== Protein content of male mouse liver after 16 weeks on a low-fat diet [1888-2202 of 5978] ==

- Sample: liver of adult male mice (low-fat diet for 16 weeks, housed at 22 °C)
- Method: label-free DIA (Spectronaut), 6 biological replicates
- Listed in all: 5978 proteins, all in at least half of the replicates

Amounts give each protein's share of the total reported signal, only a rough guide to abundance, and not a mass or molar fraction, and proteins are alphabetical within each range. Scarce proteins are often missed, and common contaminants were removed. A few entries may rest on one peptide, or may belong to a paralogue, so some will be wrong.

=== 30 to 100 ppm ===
symbol,protein
Acp5,Tartrate-resistant acid phosphatase type 5
Acyp1,Acylphosphatase-1
Adsl,Adenylosuccinate lyase
Aimp2,Aminoacyl tRNA synthase complex-interacting multifunctional protein 2
Apc,Adenomatous polyposis coli protein
Arglu1,Arginine and glutamate-rich protein 1
Arhgef1,Rho guanine nucleotide exchange factor 1
Arpp19,cAMP-regulated phosphoprotein 19
Bend7,BEN domain-containing protein 7
Bola2,BolA-like protein 2
Capn2,Calpain-2 catalytic subunit
Cd82,CD82 antigen
Cdipt,CDP-diacylglycerol--inositol 3-phosphatidyltransferase
Cfb,Complement factor B
Cfi,Complement factor I
Chil3,Chitinase-like protein 3
Cmah,Cytidine monophosphate-N-acetylneuraminic acid hydroxylase
Cnn3,Calponin-3
Cnpy3,Protein canopy homolog 3
Cobll1,Cordon-bleu protein-like 1
Cops3,COP9 signalosome complex subunit 3
Cops6,COP9 signalosome complex subunit 6
Csnk2a1,Casein kinase II subunit alpha
Cstb,Cystatin-B
Derl2,Derlin-2
Dhcr24,Delta(24)-sterol reductase
Dhcr7,7-dehydrocholesterol reductase
Dhrs11,Dehydrogenase/reductase SDR family member 11
Dhrs7b,Dehydrogenase/reductase SDR family member 7B
Ei24,Etoposide-induced protein 2.4
Eif4a3,Eukaryotic initiation factor 4A-III
Emc8,ER membrane protein complex subunit 8
Epb41,Protein 4.1
Fam210b,"Protein FAM210B, mitochondrial"
Fdps,Farnesyl pyrophosphate synthase
Gstm6,Glutathione S-transferase Mu 6
Gstm7,Glutathione S-transferase Mu 7
Hdgfl2,Hepatoma-derived growth factor-related protein 2
Hdhd5,Haloacid dehalogenase-like hydrolase domain-containing 5
Hmga1,High mobility group protein HMG-I/HMG-Y
Hypk,Huntingtin-interacting protein K
Itgb1,Integrin beta-1
Itpa,Inosine triphosphate pyrophosphatase
Lcn2,Neutrophil gelatinase-associated lipocalin
Lgmn,Legumain
Lin7a,Protein lin-7 homolog A
Lsm7,U6 snRNA-associated Sm-like protein LSm7
Magoh,Protein mago nashi homolog
Map2k2,Dual specificity mitogen-activated protein kinase kinase 2
Mapre3,Microtubule-associated protein RP/EB family member 3
Mat2b,Methionine adenosyltransferase 2 subunit beta
Mbl2,Mannose-binding protein C
Mlec,Malectin
Mmgt1,ER membrane protein complex subunit 5
Mri1,Methylthioribose-1-phosphate isomerase
Mrpl11,Large ribosomal subunit protein uL11m
Mrpl24,Large ribosomal subunit protein uL24m
Mrps6,Small ribosomal subunit protein bS6m
Mtch1,Mitochondrial carrier homolog 1
Mtnd5,NADH-ubiquinone oxidoreductase chain 5
Myg1,MYG1 exonuclease
Naa15,"N-alpha-acetyltransferase 15, NatA auxiliary subunit"
Napsa,Napsin-A
Ndufb2,"NADH dehydrogenase [ubiquinone] 1 beta subcomplex subunit 2, mitochondrial"
Ndufv3,"NADH dehydrogenase [ubiquinone] flavoprotein 3, mitochondrial"
Necap1,Adaptin ear-binding coat-associated protein 1
Nfu1,"NFU1 iron-sulfur cluster scaffold homolog, mitochondrial"
Nudcd2,NudC domain-containing protein 2
Nudt19,Acyl-coenzyme A diphosphatase NUDT19
Numbl,Numb-like protein
Oxsm,"3-oxoacyl-[acyl-carrier-protein] synthase, mitochondrial"
Pdlim5,PDZ and LIM domain protein 5
Phpt1,14 kDa phosphohistidine phosphatase
Pon2,Serum paraoxonase/arylesterase 2
Ppm1a,Protein phosphatase 1A
Ppt1,Palmitoyl-protein thioesterase 1
Prpsap2,Phosphoribosyl pyrophosphate synthase-associated protein 2
Pym1,Partner of Y14 and mago
Rab5b,Ras-related protein Rab-5B
Rac2,Ras-related C3 botulinum toxin substrate 2
Rbm47,RNA-binding protein 47
Reep5,Receptor expression-enhancing protein 5
Rnf123,E3 ubiquitin-protein ligase RNF123
Rnps1,RNA-binding protein with serine-rich domain 1
Rpap1,RNA polymerase II-associated protein 1
Rtn4,Reticulon-4
Scamp3,Secretory carrier-associated membrane protein 3
Scrn3,Secernin-3
Sf3b6,Splicing factor 3B subunit 6
Sh3bgrl3,SH3 domain-binding glutamic acid-rich-like protein 3
Soat2,Sterol O-acyltransferase 2
Strap,Serine-threonine kinase receptor-associated protein
Sypl1,Synaptophysin-like protein 1
Tgtp2/Tgtp1,T-cell-specific guanine nucleotide triphosphate-binding protein 2
Thrap3,Thyroid hormone receptor-associated protein 3
Tmx2,Thioredoxin-related transmembrane protein 2
Tpm4,Tropomyosin alpha-4 chain
Tspan31,Tetraspanin-31
Ubfd1,Ubiquitin domain-containing protein UBFD1
Ubl5,Ubiquitin-like protein 5
Uchl3,Ubiquitin carboxyl-terminal hydrolase isozyme L3
Vps25,Vacuolar protein-sorting-associated protein 25
Wars1,"Tryptophan--tRNA ligase, cytoplasmic"
Washc1,WASH complex subunit 1
Washc3,WASH complex subunit 3

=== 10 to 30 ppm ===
symbol,protein name
Abca6,ATP-binding cassette sub-family A member 6
Abcb7,"Iron-sulfur clusters transporter ABCB7, mitochondrial"
Acot11,Acyl-coenzyme A thioesterase 11
Actr1b,Beta-centractin
Add1,Alpha-adducin
Adss1,Adenylosuccinate synthetase isozyme 1
Ahcyl1,S-adenosylhomocysteine hydrolase-like protein 1
Alg5,Dolichyl-phosphate beta-glucosyltransferase
Anxa1,Annexin A1
Ap1s1,AP-1 complex subunit sigma-1A
Ap3s1,AP-3 complex subunit sigma-1
Armc1,Armadillo repeat-containing protein 1
Atg7,Ubiquitin-like modifier-activating enzyme ATG7
Atxn7l3b,Ataxin-7-like protein 3B
Bnip1,Vesicle transport protein SEC20
Bola3,BolA-like protein 3
C2cd2,C2 domain-containing protein 2
C4bpa,C4b-binding protein
Calcoco1,Calcium-binding and coiled-coil domain-containing protein 1
Cars1,"Cysteine--tRNA ligase, cytoplasmic"
Casp3,Caspase-3
Ccdc124,Coiled-coil domain-containing protein 124
Cct6b,T-complex protein 1 subunit zeta-2
Cdc42bpa,Serine/threonine-protein kinase MRCK alpha
Cdk2,Cyclin-dependent kinase 2
Chchd4,Mitochondrial intermembrane space import and assembly protein 40
Chil4,Chitinase-like protein 4
Chmp1b2,Charged multivesicular body protein 1B2
Chmp3,Charged multivesicular body protein 3
Clic1,Chloride intracellular channel protein 1
Coa3,"Cytochrome c oxidase assembly factor 3 homolog, mitochondrial"
Colgalt1,Procollagen galactosyltransferase 1
Cops5,COP9 signalosome complex subunit 5
Cox20,"Cytochrome c oxidase assembly protein COX20, mitochondrial"
Csde1,Cold shock domain-containing protein E1
Ctnna2,Catenin alpha-2
Ctsc,Dipeptidyl peptidase 1
Cyp4b1,Cytochrome P450 4B1
Cyrib,CYFIP-related Rac1 interactor B
Czib,CXXC motif containing zinc binding protein
Dazap1,DAZ-associated protein 1
Dcaf11,DDB1- and CUL4-associated factor 11
Dcakd,Dephospho-CoA kinase domain-containing protein
Dctn3,Dynactin subunit 3
Ddrgk1,DDRGK domain-containing protein 1
Dhx8,ATP-dependent RNA helicase DHX8
Dip2a,Disco-interacting protein 2 homolog A
Dkc1,H/ACA ribonucleoprotein complex subunit DKC1
Dnajb4,DnaJ homolog subfamily B member 4
Dpm1,Dolichol-phosphate mannosyltransferase subunit 1
Dpm3,Dolichol-phosphate mannosyltransferase subunit 3
Dr1,Protein Dr1
Dtd2,D-aminoacyl-tRNA deacylase 2
Ebpl,Emopamil-binding protein-like
Ecsit,"Evolutionarily conserved signaling intermediate in Toll pathway, mitochondrial"
Edem3,ER degradation-enhancing alpha-mannosidase-like protein 3
Eif2s3x,"Eukaryotic translation initiation factor 2 subunit 3, X-linked"
Eif3k,Eukaryotic translation initiation factor 3 subunit K
Eif3m,Eukaryotic translation initiation factor 3 subunit M
Ell,RNA polymerase II elongation factor ELL
Epn1,Epsin-1
Erlin1,Erlin-1
F11r,Junctional adhesion molecule A
F9,Coagulation factor IX
Fabp2,"Fatty acid-binding protein, intestinal"
Faf2,FAS-associated factor 2
Flnc,Filamin-C
Gaa,Lysosomal alpha-glucosidase
Gar1,H/ACA ribonucleoprotein complex subunit 1
Gatd1,Glutamine amidotransferase-like class 1 domain-containing protein 1
Gcc2,GRIP and coiled-coil domain-containing protein 2
Gimap4,GTPase IMAP family member 4
Glb1,Beta-galactosidase
Gm2a,Ganglioside GM2 activator
Gmppa,Mannose-1-phosphate guanylyltransferase regulatory subunit alpha
Gnaq,Guanine nucleotide-binding protein G(q) subunit alpha
Gnb1,Guanine nucleotide-binding protein G(I)/G(S)/G(T) subunit beta-1
Gns,N-acetylglucosamine-6-sulfatase
Guk1,Guanylate kinase
H2ac21,Histone H2A type 2-B
Heatr5b,HEAT repeat-containing protein 5B
Hebp1,Heme-binding protein 1
Hexa,Beta-hexosaminidase subunit alpha
Hmbs,Porphobilinogen deaminase
Hmgn2,Non-histone chromosomal protein HMG-17
Igbp1,Immunoglobulin-binding protein 1
Il16,Pro-interleukin-16
Impdh2,Inosine-5'-monophosphate dehydrogenase 2
Isca2,"Iron-sulfur cluster assembly 2 homolog, mitochondrial"
Itga1,Integrin alpha-1
Itih3,Inter-alpha-trypsin inhibitor heavy chain H3
Kctd12,BTB/POZ domain-containing protein KCTD12
Khdrbs1,"KH domain-containing, RNA-binding, signal transduction-associated protein 1"
Kif13a,Kinesin-like protein KIF13A
Kif1a,Kinesin-like protein KIF1A
L3hypdh,Trans-L-3-hydroxyproline dehydratase
Lancl1,Glutathione S-transferase LANCL1
Larp4,La-related protein 4
Lclat1,Lysocardiolipin acyltransferase 1
Lin7c,Protein lin-7 homolog C
Lsm2,U6 snRNA-associated Sm-like protein LSm2
Lsm3,U6 snRNA-associated Sm-like protein LSm3
Lsm6,U6 snRNA-associated Sm-like protein LSm6
Lsm8,U6 snRNA-associated Sm-like protein LSm8
Mad1l1,Mitotic spindle assembly checkpoint protein MAD1
Map2k1,Dual specificity mitogen-activated protein kinase kinase 1
Mcm4,DNA replication licensing factor MCM4
Med26,Mediator of RNA polymerase II transcription subunit 26
Mmaa,"Methylmalonic aciduria type A homolog, mitochondrial"
Mrpl21,Large ribosomal subunit protein bL21m
Mrpl22,Large ribosomal subunit protein uL22m
Mrpl39,Large ribosomal subunit protein mL39
Mrpl58,Large ribosomal subunit protein mL62
Mrps23,Small ribosomal subunit protein mS23
Mrps30,Large ribosomal subunit protein mL65
Msh6,DNA mismatch repair protein Msh6
Mta2,Metastasis-associated protein MTA2
Naa50,N-alpha-acetyltransferase 50
Naga,Alpha-N-acetylgalactosaminidase
Nags,"N-acetylglutamate synthase, mitochondrial"
Nap1l4,Nucleosome assembly protein 1-like 4
Nat8f5,Probable N-acetyltransferase family 8 member 5
Ndufa3,NADH dehydrogenase [ubiquinone] 1 alpha subcomplex subunit 3
Ndufaf3,NADH dehydrogenase [ubiquinone] 1 alpha subcomplex assembly factor 3
Nf1,Neurofibromin
Nif3l1,NIF3-like protein 1
Nnmt,Nicotinamide N-methyltransferase
Nolc1,Nucleolar and coiled-body phosphoprotein 1
Nop58,Nucleolar protein 58
Nsd3,Histone-lysine N-methyltransferase NSD3
Nudt5,ADP-sugar pyrophosphatase
P01724,Ig lambda-1 chain V regions MOPC 104E/RPC20/J558/S104
Pacsin3,Protein kinase C and casein kinase II substrate protein 3
Pafah1b2,Platelet-activating factor acetylhydrolase IB subunit alpha2
Pafah2,"Platelet-activating factor acetylhydrolase 2, cytoplasmic"
Pam16,Mitochondrial import inner membrane translocase subunit TIM16
Paqr9,Membrane progesterone receptor epsilon
Parp9,Protein mono-ADP-ribosyltransferase PARP9
Pck2,"Phosphoenolpyruvate carboxykinase [GTP], mitochondrial"
Pcnp,PEST proteolytic signal-containing nuclear protein
Pcolce,Procollagen C-endopeptidase enhancer 1
Pdap1,28 kDa heat- and acid-stable phosphoprotein
Pdhx,"Pyruvate dehydrogenase protein X component, mitochondrial"
Pdk2,"[Pyruvate dehydrogenase (acetyl-transferring)] kinase isozyme 2, mitochondrial"
Pex11b,Peroxisomal membrane protein 11B
Pex11g,Peroxisomal membrane protein 11C
Pfdn1,Prefoldin subunit 1
Pfdn2,Prefoldin subunit 2
Pitrm1,"Presequence protease, mitochondrial"
Plaa,Phospholipase A-2-activating protein
Ppl,Periplakin
Ppp1ca,Serine/threonine-protein phosphatase PP1-alpha catalytic subunit
Prxl2a,Peroxiredoxin-like 2A
Psmd5,26S proteasome non-ATPase regulatory subunit 5
Ptges2,Prostaglandin E synthase 2
Pxmp4,Peroxisomal membrane protein 4
Rab43,Ras-related protein Rab-43
Raly,RNA-binding protein Raly
Rbbp7,Histone-binding protein RBBP7
Rbm14,RNA-binding protein 14
Rbm39,RNA-binding protein 39
Rtn1,Reticulon-1
S100a6,Protein S100-A6
S100a8,Protein S100-A8
Scaf8,SR-related and CTD-associated factor 8
Scamp4,Secretory carrier-associated membrane protein 4
Sclt1,Sodium channel and clathrin linker 1
Sco2,"Protein SCO2 homolog, mitochondrial"
Scpep1,Retinoid-inducible serine carboxypeptidase
Sec16a,Protein transport protein Sec16A
Sec16b,Protein transport protein Sec16B
Selenot,Thioredoxin reductase-like selenoprotein T
Sephs1,"Selenide, water dikinase 1"
Sf3b1,Splicing factor 3B subunit 1
Sgpl1,Sphingosine-1-phosphate lyase 1
Slc25a23,Mitochondrial adenyl nucleotide antiporter SLC25A23
Slc25a25,Mitochondrial adenyl nucleotide antiporter SLC25A25
Slc4a4,Electrogenic sodium bicarbonate cotransporter 1
Slc6a12,Sodium- and chloride-dependent betaine transporter
Slco2b1,Solute carrier organic anion transporter family member 2B1
Smap,Small acidic protein
Smap2,Stromal membrane-associated protein 2
Snrpd1,Small nuclear ribonucleoprotein Sm D1
Snx1,Sorting nexin-1
Stard5,StAR-related lipid transfer protein 5
Syne2,Nesprin-2
Tapbp,Tapasin
Tbcb,Tubulin-folding cofactor B
Tcea1,Transcription elongation factor A protein 1
Tial1,Nucleolysin TIAR
Tinagl1,Tubulointerstitial nephritis antigen-like
Tm9sf4,Transmembrane 9 superfamily member 4
Tmem120a,Transmembrane protein 120A
Tmem86b,Lysoplasmalogenase TMEM86B
Tmod3,Tropomodulin-3
Tmx1,Thioredoxin-related transmembrane protein 1
Tomm20,Mitochondrial import receptor subunit TOM20 homolog
Tsn,Translin
Tubb6,Tubulin beta-6 chain
Ube2k,Ubiquitin-conjugating enzyme E2 K
Ube2l6,Ubiquitin/ISG15-conjugating enzyme E2 L6
Ubqln1,Ubiquilin-1
Ubxn4,UBX domain-containing protein 4
Ugt3a1,UDP-glucuronosyltransferase 3A1
Vma21,Vacuolar ATPase assembly integral membrane protein Vma21
Vps26a,Vacuolar protein sorting-associated protein 26A
Ykt6,Synaptobrevin homolog YKT6
Ythdf3,YTH domain-containing family protein 3
Znf207,BUB3-interacting and GLEBS motif-containing protein ZNF207
Zyx,Zyxin